# Protein content of the mouse hippocampus (1 to 205 of 4929)

Whole hippocampi were dissected from control mice, homogenized and lysed in SDS, digested with trypsin, and analysed by label-free data-independent acquisition mass spectrometry. These animals are the controls in a passive-transfer model of NMDA-receptor encephalitis.

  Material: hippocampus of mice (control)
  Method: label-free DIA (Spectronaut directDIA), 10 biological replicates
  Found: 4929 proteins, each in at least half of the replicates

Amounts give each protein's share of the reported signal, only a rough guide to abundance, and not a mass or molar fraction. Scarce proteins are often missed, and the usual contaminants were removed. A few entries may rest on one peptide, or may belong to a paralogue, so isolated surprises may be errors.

  Tubb4b, Tubulin beta-4B chain	16000 ppm
  Thy1, Thy-1 membrane glycoprotein	7300 ppm
  Plp1, Myelin proteolipid protein	5800 ppm
  H1-4, Histone H1.4	4700 ppm
  Cox6b1, Cytochrome c oxidase subunit 6B1	4700 ppm
  Uqcrh, Cytochrome b-c1 complex subunit 6, mitochondrial	4400 ppm
  Ndufa4, Cytochrome c oxidase subunit NDUFA4	4400 ppm
  Atp5mf, ATP synthase F(0) complex subunit f, mitochondrial	4200 ppm
  Cfl1, Cofilin-1	3500 ppm
  Prdx5, Peroxiredoxin-5, mitochondrial	3300 ppm
  Tubb5, Tubulin beta-5 chain	3200 ppm
  Atp5f1e, ATP synthase F(1) complex subunit epsilon, mitochondrial	3200 ppm
  Atp5pd, ATP synthase peripheral stalk subunit d, mitochondrial	3100 ppm
  Atp5f1d, ATP synthase F(1) complex subunit delta, mitochondrial	2900 ppm
  Dbi, Acyl-CoA-binding protein	2900 ppm
  Vdac1, Non-selective voltage-gated ion channel VDAC1	2900 ppm
  Hspe1, 10 kDa heat shock protein, mitochondrial	2700 ppm
  Aco2, Aconitate hydratase, mitochondrial	2600 ppm
  Cox6c, Cytochrome c oxidase subunit 6C	2400 ppm
  Ywhab, 14-3-3 protein beta/alpha	2200 ppm
  Sncb, Beta-synuclein	2200 ppm
  Vamp2, Vesicle-associated membrane protein 2	2200 ppm
  Clta, Clathrin light chain A	2100 ppm
  Got1, Aspartate aminotransferase, cytoplasmic	2100 ppm
  Tspan2, Tetraspanin-2	2100 ppm
  Eno1, Alpha-enolase	2100 ppm
  Ina, Alpha-internexin	2000 ppm
  Mal2, Protein MAL2	2000 ppm
  Rplp1, Large ribosomal subunit protein P1	1900 ppm
  Hspa1l, Heat shock 70 kDa protein 1-like	1900 ppm
  Camk2b, Calcium/calmodulin-dependent protein kinase type II subunit beta	1800 ppm
  Tubb2a, Tubulin beta-2A chain	1800 ppm
  Ckb, Creatine kinase B-type	1800 ppm
  Atp5po, ATP synthase peripheral stalk subunit OSCP, mitochondrial	1800 ppm
  Prdx6, Peroxiredoxin-6	1700 ppm
  Mdh1, Malate dehydrogenase, cytoplasmic	1700 ppm
  Rac1, Ras-related C3 botulinum toxin substrate 1	1600 ppm
  Tpi1, Triosephosphate isomerase	1600 ppm
  Vdac2, Non-selective voltage-gated ion channel VDAC2	1600 ppm
  Gfap, Glial fibrillary acidic protein	1600 ppm
  Cycs, Cytochrome c, somatic	1600 ppm
  Tubb6, Tubulin beta-6 chain	1600 ppm
  Ndufa8, NADH dehydrogenase [ubiquinone] 1 alpha subcomplex subunit 8	1600 ppm
  Tubb4a, Tubulin beta-4A chain	1500 ppm
  Cox5a, Cytochrome c oxidase subunit 5A, mitochondrial	1500 ppm
  Uqcrb, Cytochrome b-c1 complex subunit 7	1500 ppm
  Ndufv3, NADH dehydrogenase [ubiquinone] flavoprotein 3, mitochondrial	1500 ppm
  Atp1b1, Sodium/potassium-transporting ATPase subunit beta-1	1500 ppm
  Dpysl2, Dihydropyrimidinase-related protein 2	1500 ppm
  S100b, Protein S100-B	1400 ppm
  Aldoa, Fructose-bisphosphate aldolase A	1400 ppm
  Cox4i1, Cytochrome c oxidase subunit 4 isoform 1, mitochondrial	1400 ppm
  Nme1, Nucleoside diphosphate kinase A	1400 ppm
  Atp5f1a, ATP synthase F(1) complex subunit alpha, mitochondrial	1400 ppm
  Ppia, Peptidyl-prolyl cis-trans isomerase A	1400 ppm
  H1-0, Histone H1.0	1400 ppm
  Gnb1, Guanine nucleotide-binding protein G(I)/G(S)/G(T) subunit beta-1	1300 ppm
  Cs, Citrate synthase, mitochondrial	1300 ppm
  Ube2n, Ubiquitin-conjugating enzyme E2 N	1300 ppm
  Syngr1, Synaptogyrin-1	1300 ppm
  Gapdh, Glyceraldehyde-3-phosphate dehydrogenase	1300 ppm
  Espl1, Separin	1300 ppm
  Lsamp, Limbic system-associated membrane protein	1300 ppm
  Atp1a1, Sodium/potassium-transporting ATPase subunit alpha-1	1300 ppm
  Mobp, Myelin-associated oligodendrocyte basic protein	1300 ppm
  Cotl1, Coactosin-like protein	1300 ppm
  Eno2, Gamma-enolase	1300 ppm
  Slc3a2, Amino acid transporter heavy chain SLC3A2	1300 ppm
  Atp5pf, ATP synthase peripheral stalk subunit F6, mitochondrial	1300 ppm
  Stum, Protein stum homolog	1200 ppm
  Dlst, Dihydrolipoyllysine-residue succinyltransferase component of 2-oxoglutarate dehydrogenase complex, mitochondrial	1200 ppm
  Camkv, CaM kinase-like vesicle-associated protein	1200 ppm
  Pgk1, Phosphoglycerate kinase 1	1200 ppm
  Ckmt1, Creatine kinase U-type, mitochondrial	1200 ppm
  Etfb, Electron transfer flavoprotein subunit beta	1200 ppm
  Wipf3, WAS/WASL-interacting protein family member 3	1200 ppm
  Aldoc, Fructose-bisphosphate aldolase C	1200 ppm
  Rbfox1, RNA binding protein fox-1 homolog 1	1200 ppm
  Atp1a3, Sodium/potassium-transporting ATPase subunit alpha-3	1200 ppm
  Rpl35, Large ribosomal subunit protein uL29	1200 ppm
  Glo1, Lactoylglutathione lyase	1200 ppm
  Got2, Aspartate aminotransferase, mitochondrial	1200 ppm
  Arpc3, Actin-related protein 2/3 complex subunit 3	1200 ppm
  Nedd8, Ubiquitin-like protein NEDD8	1200 ppm
  Atp1b2, Sodium/potassium-transporting ATPase subunit beta-2	1200 ppm
  Syt1, Synaptotagmin-1	1100 ppm
  Pcp4, Calmodulin regulator protein PCP4	1100 ppm
  Ndufa5, NADH dehydrogenase [ubiquinone] 1 alpha subcomplex subunit 5	1100 ppm
  Mog, Myelin-oligodendrocyte glycoprotein	1100 ppm
  Ncam1, Neural cell adhesion molecule 1	1100 ppm
  Ppp1ca, Serine/threonine-protein phosphatase PP1-alpha catalytic subunit	1100 ppm
  Ndufb3, NADH dehydrogenase [ubiquinone] 1 beta subcomplex subunit 3	1100 ppm
  Atp6v1e1, V-type proton ATPase subunit E 1	1100 ppm
  Nme2, Nucleoside diphosphate kinase B	1100 ppm
  Pebp1, Phosphatidylethanolamine-binding protein 1	1100 ppm
  Sfxn3, Sideroflexin-3	1100 ppm
  Glul, Glutamine synthetase	1100 ppm
  Abracl, Costars family protein ABRACL	1100 ppm
  Syn1, Synapsin-1	1100 ppm
  Ndufc2, NADH dehydrogenase [ubiquinone] 1 subunit C2	1100 ppm
  Atp6v1f, V-type proton ATPase subunit F	1100 ppm
  Tomm20, Mitochondrial import receptor subunit TOM20 homolog	1100 ppm
  Otub1, Ubiquitin thioesterase OTUB1	1100 ppm
  Dlat, Dihydrolipoyllysine-residue acetyltransferase component of pyruvate dehydrogenase complex, mitochondrial	1100 ppm
  Pgk2, Phosphoglycerate kinase 2	1100 ppm
  Stmn1, Stathmin	1000 ppm
  Rpl22, Large ribosomal subunit protein eL22	1000 ppm
  Uqcrc1, Cytochrome b-c1 complex subunit 1, mitochondrial	1000 ppm
  H1-2, Histone H1.2	1000 ppm
  Fabp3, Fatty acid-binding protein, heart	1000 ppm
  Bsg, Basigin	1000 ppm
  Gmfb, Glia maturation factor beta	1000 ppm
  Ywhae, 14-3-3 protein epsilon	1000 ppm
  Rpl13, Large ribosomal subunit protein eL13	1000 ppm
  Hspa8, Heat shock cognate 71 kDa protein	1000 ppm
  Ndufa2, NADH dehydrogenase [ubiquinone] 1 alpha subcomplex subunit 2	1000 ppm
  Nrgn, Neurogranin	1000 ppm
  Cnp, 2',3'-cyclic-nucleotide 3'-phosphodiesterase	1000 ppm
  Nsf, Vesicle-fusing ATPase	990 ppm
  Calr, Calreticulin	990 ppm
  Rps18, Small ribosomal subunit protein uS13	990 ppm
  Amph, Amphiphysin	980 ppm
  Ndufb5, NADH dehydrogenase [ubiquinone] 1 beta subcomplex subunit 5, mitochondrial	980 ppm
  Alb, Albumin	970 ppm
  Gnao1, Guanine nucleotide-binding protein G(o) subunit alpha	970 ppm
  Tnr, Tenascin-R	970 ppm
  Tuba4a, Tubulin alpha-4A chain	960 ppm
  Myl12b, Myosin regulatory light chain 12B	960 ppm
  Tomm22, Mitochondrial import receptor subunit TOM22 homolog	960 ppm
  Tubb3, Tubulin beta-3 chain	960 ppm
  Gng2, Guanine nucleotide-binding protein G(I)/G(S)/G(O) subunit gamma-2	950 ppm
  Gng12, Guanine nucleotide-binding protein G(I)/G(S)/G(O) subunit gamma-12	950 ppm
  Sptan1, Spectrin alpha chain, non-erythrocytic 1	950 ppm
  Dnm1, Dynamin-1	940 ppm
  H1-5, Histone H1.5	940 ppm
  Rps25, Small ribosomal subunit protein eS25	940 ppm
  Mif, Macrophage migration inhibitory factor	930 ppm
  Ddah1, N(G),N(G)-dimethylarginine dimethylaminohydrolase 1	930 ppm
  Cltb, Clathrin light chain B	930 ppm
  Dstn, Destrin	920 ppm
  Rpsa, Small ribosomal subunit protein uS2	920 ppm
  Rpl14, Large ribosomal subunit protein eL14	920 ppm
  Ndufa13, NADH dehydrogenase [ubiquinone] 1 alpha subcomplex subunit 13	920 ppm
  Stxbp1, Syntaxin-binding protein 1	910 ppm
  Rab11b, Ras-related protein Rab-11B	910 ppm
  Ldha, L-lactate dehydrogenase A chain	900 ppm
  Tut4, Terminal uridylyltransferase 4	900 ppm
  Eef1a2, Elongation factor 1-alpha 2	900 ppm
  Atp6v1a, V-type proton ATPase catalytic subunit A	900 ppm
  Cd81, CD81 antigen	900 ppm
  Ppp1cb, Serine/threonine-protein phosphatase PP1-beta catalytic subunit	880 ppm
  Ldhb, L-lactate dehydrogenase B chain	870 ppm
  Rpl24, Large ribosomal subunit protein eL24	870 ppm
  Pkm, Pyruvate kinase PKM	870 ppm
  H2ac25/Hist1h2af/H2ac12/…, Histone H2A type 3	870 ppm
  Hspa9, Stress-70 protein, mitochondrial	870 ppm
  Rps23, Small ribosomal subunit protein uS12	870 ppm
  Atp5f1b, ATP synthase F(1) complex catalytic subunit beta, mitochondrial	870 ppm
  Srsf3, Serine/arginine-rich splicing factor 3	860 ppm
  Gng7, Guanine nucleotide-binding protein G(I)/G(S)/G(O) subunit gamma-7	860 ppm
  Cbr1, Carbonyl reductase [NADPH] 1	860 ppm
  Dld, Dihydrolipoyl dehydrogenase, mitochondrial	850 ppm
  Gnai1, Guanine nucleotide-binding protein G(i) subunit alpha-1	850 ppm
  Rps26, Small ribosomal subunit protein eS26	850 ppm
  Arpc5, Actin-related protein 2/3 complex subunit 5	840 ppm
  Syngr3, Synaptogyrin-3	840 ppm
  H4c1, Histone H4	840 ppm
  Map6, Microtubule-associated protein 6	840 ppm
  Auh, Methylglutaconyl-CoA hydratase, mitochondrial	830 ppm
  Capza2, F-actin-capping protein subunit alpha-2	830 ppm
  Hspa5, Endoplasmic reticulum chaperone BiP	830 ppm
  Napb, Beta-soluble NSF attachment protein	820 ppm
  Fau, Ubiquitin-like FUBI-ribosomal protein eS30 fusion protein	820 ppm
  Synpr, Synaptoporin	820 ppm
  Atp6v0a1, V-type proton ATPase 116 kDa subunit a 1	820 ppm
  Atp5if1, ATPase inhibitor, mitochondrial	820 ppm
  Txn, Thioredoxin	820 ppm
  Bin1, Myc box-dependent-interacting protein 1	820 ppm
  Cd9, CD9 antigen	810 ppm
  Slc25a11, Mitochondrial 2-oxoglutarate/malate carrier protein	810 ppm
  Tceal5, Transcription elongation factor A protein-like 5	810 ppm
  Pfn1, Profilin-1	810 ppm
  Glud1, Glutamate dehydrogenase 1, mitochondrial	800 ppm
  Sh3gl2, Endophilin-A1	790 ppm
  Ywhah, 14-3-3 protein eta	790 ppm
  Psma7, Proteasome subunit alpha type-7	790 ppm
  Pdha1, Pyruvate dehydrogenase E1 component subunit alpha, somatic form, mitochondrial	790 ppm
  Cpne6, Copine-6	780 ppm
  Skp1, S-phase kinase-associated protein 1	780 ppm
  Uchl1, Ubiquitin carboxyl-terminal hydrolase isozyme L1	780 ppm
  Pgrmc1, Membrane-associated progesterone receptor component 1	780 ppm
  Phb2, Prohibitin-2	780 ppm
  Pdia3, Protein disulfide-isomerase A3	780 ppm
  Ndufs4, NADH dehydrogenase [ubiquinone] iron-sulfur protein 4, mitochondrial	770 ppm
  Gpm6a, Neuronal membrane glycoprotein M6-a	770 ppm
  Gnaq, Guanine nucleotide-binding protein G(q) subunit alpha	770 ppm
  Slc25a3, Solute carrier family 25 member 3	760 ppm
  Crmp1, Dihydropyrimidinase-related protein 1	760 ppm
  Necap1, Adaptin ear-binding coat-associated protein 1	760 ppm
  Ptges3, Prostaglandin E synthase 3	760 ppm
  Prdx3, Thioredoxin-dependent peroxide reductase, mitochondrial	760 ppm
  Septin7, Septin-7	750 ppm
  Ppp3cc, Serine/threonine-protein phosphatase 2B catalytic subunit gamma isoform	750 ppm
  Rab10, Ras-related protein Rab-10	750 ppm
  Tppp, Tubulin polymerization-promoting protein	750 ppm

The most abundant proteins mix neuronal markers (Thy1, alpha-internexin, beta-synuclein, VAMP2, CaMKII beta), myelin components (PLP1, tetraspanin-2), the astrocyte filament GFAP, and many subunits of respiratory complexes and ATP synthase. This reflects the high energy demand and cellular mix of brain tissue.